## PIR, pirin (iron-binding nuclear protein) in Equus caballus

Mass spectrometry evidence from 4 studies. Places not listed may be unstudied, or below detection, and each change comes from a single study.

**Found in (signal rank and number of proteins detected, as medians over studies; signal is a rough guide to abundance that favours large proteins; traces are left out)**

• left ventricle  no. 1600 of 3600 (2 studies, 1100 to 2200)
• left atrium  no. 1500 of 3100 (3 studies, 1500 to 2600)
• common digital extensor tendon  no. 1700 of 3800 (1 study)
• right atrium  no. 2000 of 3900 (2 studies, 1500 to 2500)
• superficial digital flexor tendon  no. 2200 of 4600 (1 study)
• deep digital flexor tendon  no. 2200 of 3900 (1 study)
• right ventricle  no. 2500 of 4600 (1 study)